10-formyltetrahydrofolate dehydrogenase (ALDH1L1), Felis catus

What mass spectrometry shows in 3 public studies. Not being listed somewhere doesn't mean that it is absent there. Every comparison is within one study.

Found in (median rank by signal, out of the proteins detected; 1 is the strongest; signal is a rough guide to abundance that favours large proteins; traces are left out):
• renal cortex — rank 64 of 2600 (1 study)
• renal medulla — rank 100 of 2400 (1 study)
• skeletal muscle — rank 540 of 2100 (1 study)
• brain — rank 690 of 1300 (1 study)